# Rattus norvegicus N-acetylated alpha-linked acidic dipeptidase-like 2 (Naaladl2)

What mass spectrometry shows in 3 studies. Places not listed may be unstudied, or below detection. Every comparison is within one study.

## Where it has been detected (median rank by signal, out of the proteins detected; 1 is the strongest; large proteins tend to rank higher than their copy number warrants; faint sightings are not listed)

* submandibular gland [#3000 of 4700 (1 study)]
* neurointermediate lobe of pituitary [#3700 of 7000 (1 study)]

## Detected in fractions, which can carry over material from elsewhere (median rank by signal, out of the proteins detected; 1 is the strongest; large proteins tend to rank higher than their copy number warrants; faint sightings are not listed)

* liver, microsomes [#1500 of 5400 (1 study)]